Bacillus subtilis glcD (Glycolate oxidase subunit GlcD)

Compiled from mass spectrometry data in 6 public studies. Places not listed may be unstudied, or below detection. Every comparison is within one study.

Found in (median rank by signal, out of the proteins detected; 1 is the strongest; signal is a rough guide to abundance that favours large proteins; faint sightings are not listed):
• cultured cells | rank 640 of 1800 (3 studies, 260 to 730)

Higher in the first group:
• subtilin-induced IsaA production (2 h) vs non-induced, in cytosolic fraction of Bacillus subtilis 168 carrying pRAG3::isaA grown in LB medium: quantified only in IsaA induced (n=3)
• 3% ethanol (60 min) vs untreated, in rsbRA/rsbS stop-codon strain, in Bacillus subtilis PY79 cells with stop codons in rsbRA and rsbS and deletion of other stressosome components: quantified only in Stop ethanol (n=3)
• 20 h vs 8 h of biofilm growth, in pellicle biofilm of Bacillus subtilis NCIB 3610: 20x (n=3)
• 32 h vs 8 h of biofilm growth, in pellicle biofilm of Bacillus subtilis NCIB 3610: 32x (n=3)

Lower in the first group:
• 60 min at 54 °C vs before heat shock, ymcA deletion, in Bacillus subtilis cultures grown in LB medium at 37 °C: 2.8x (n=3)
• ymcA deletion vs wild type, late exponential phase, in Bacillus subtilis 168 cells grown in LB: 2x (n=4)
• ymcA deletion vs (p)ppGpp0 parent, late exponential phase, in Bacillus subtilis 168 cells grown in LB: 1.8x (n=4)